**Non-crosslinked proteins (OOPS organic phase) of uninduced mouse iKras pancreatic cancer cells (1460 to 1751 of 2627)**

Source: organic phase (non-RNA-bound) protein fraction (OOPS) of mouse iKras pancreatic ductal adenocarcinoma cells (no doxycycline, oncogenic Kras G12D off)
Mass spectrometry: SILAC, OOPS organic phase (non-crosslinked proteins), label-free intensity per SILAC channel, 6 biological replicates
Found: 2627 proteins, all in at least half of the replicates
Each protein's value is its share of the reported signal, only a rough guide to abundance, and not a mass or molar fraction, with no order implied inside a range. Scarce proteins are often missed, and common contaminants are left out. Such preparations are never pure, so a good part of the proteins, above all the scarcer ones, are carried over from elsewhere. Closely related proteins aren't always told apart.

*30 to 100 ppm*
1110059G10Rik
Abcf1
Ahctf1
Ahcyl1
Aldh16a1
Ankfy1
Anxa13
Ap3s1
Arf4
Arl3
Atl2
Atp6v1d
Bid
Calu
Cdc42bpb
Cdc73
Cfap36
Chchd6
Ciao2b
Coa6
Crybg1
Cyfip1
Dhx36
Dip2b
Dock1
Dohh
Dpm1
Ebna1bp2
Ecm1
Ehmt2
Eif3j2/Eif3j1
Ep300
Fah
Fnbp1l
Gaa
Gigyf2
Glul
Golph3
Gtf2a1
H3c1
Heatr1
Hk2
Hook3
Htra2
Impdh2
Itga6
Itgb1
Itpa
Khdrbs3
Kif11
Llph
Lman2
Lsm14b
Lsm8
Man2b1
Max
Mbnl2
Mcl1
Mre11
Mrpl14
Mrpl41
Mrps22
Mrps27
Mt1
Ncor1
Ndufc2
Ntmt1
Nup155
Oxct1
P10404, MLV-related proviral Env polyprotein
Paox
Pbdc1
Phldb1
Ppih
Ppp1r9b
Psma3
Rab10
Rab1b
Rabif
Rai14
Rbm22
Rbm27
Safb2
Sdf2
Sec23a
Sephs1
Sh3d19
Smad2
Srp14
Srp72
Stard10
Tex264
Tomm22
Uba5
Ugp2
Uqcrq
Usp47
Vil1
Vps37c
Vti1b
Wasl
Wtap

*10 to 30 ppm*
2200002D01Rik
Aatf
Add3
Adrm1
Agfg1
Akap8
Aldh3a2
Amdhd2
Apobec3
Apool
Ascc2
Atp6v0d1
B2m
Bad
Bcar1
Ccar1
Ccdc22
Ccdc93
Cdh6
Cdkn2aipnl
Chmp2a
Cnot1
Cnot3
Coa7
Cox5b
Cpsf2
Cript
Cstf3
Ctdp1
Cul3
Cuta
Dap3
Ddx39a
Ddx51
Decr1
Dnaja2
Dock7
E9Q4S2
Efemp1
Eif2b5
Epn3
Esyt2
Exosc2
Eya3
Fads2
Fam114a2
Fbxo30
Fkbp5
Fkbp8
Fmnl3
Fosl2
Foxk1
Galk1
Gamt
Gfer
Git2
Glrx3
Gls
Golga2
Gps1
Gps2
Gsdmd
Gspt1
Gstm1
Gtf2b
Gtf3c5
Hadh
Hdac1
Hgs
Hnrnpc
Homer3
Hs1bp3
Igf2bp2
Ilk
Ipo4
Ipo7
Jund
Kif2a
Kif3a
Kif3b
Kras
Lamtor1
Larp7
Lims1
Lrrc40
Lss
Mdc1
Micall2
Mrpl24
Mrps28
Mta1
Napg
Naxe
Nde1
Ndufa13
Ndufb6
Necap2
Nit2
Nrdc
Nucb2
Nup107
Nup35
Nup50
Nup93
Nxf1
Ostf1
Otud6b
Paip1
Papss1
Parva
Pdcl3
Phpt1
Pin4
Plxnb2
Pmpcb
Pnkp
Polr2b
Pomp
Ppm1a
Ppp1cc
Ppp1r11
Prcc
Prpf4
Prpf6
Ptpn23
Q3TQI7, Splicing factor C9orf78 homolog
Q9D7E4, UPF0449 protein C19orf25 homolog
Qrich1
Rab21
Rabep2
Rbms1
Rbms2
Rbx1
Rcor2
Resf1
Rexo2
Rnf40
Rpa3
Rpl34
Rps15
Rps19bp1
RtcA
Sap30bp
Scaf11
Sec13
Smc4
Smchd1
Smndc1
Snapin
Spart
Sra1
Srgap2
Srrm1
Srsf11
Srsf6
Ssh3
Ssu72
Stau1
Steep1
Stk24
Stxbp2
Sult1c2
Supt4h1b/Supt4h1a
Taf10
Taf15
Tbc1d10b
Tbcd
Tfam
Timm10
Tkfc
Tmed9
Tnfaip8
Top2a
Tox4
Trappc3
Trmt1
Tsg101
Ube4b
Urod
Usp10
Utrn
Vamp3
Vps28
Vps29
Vps35l
Wbp11
Zfand5
Znf428
Znf593
Znhit6